Staphylococcus aureus SAOUHSC_02832 (ABC transporter domain-containing protein)

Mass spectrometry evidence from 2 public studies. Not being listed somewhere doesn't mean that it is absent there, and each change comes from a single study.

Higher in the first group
  sorafenib-resistant isolate (2nd) vs wild type [Staphylococcus aureus NCTC 8325 cells grown in B medium]: 2.2x (n=4)

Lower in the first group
  monensin-resistant mutant 2 vs susceptible parent strain [Staphylococcus aureus USA300 JE2 strains grown in Mueller-Hinton broth]: 2.5x (n=2)
  monensin-resistant mutant 3 vs susceptible parent strain [Staphylococcus aureus USA300 JE2 strains grown in Mueller-Hinton broth]: 2.1x (n=2)
  monensin-resistant mutant 4 vs susceptible parent strain [Staphylococcus aureus USA300 JE2 strains grown in Mueller-Hinton broth]: 3x (n=2)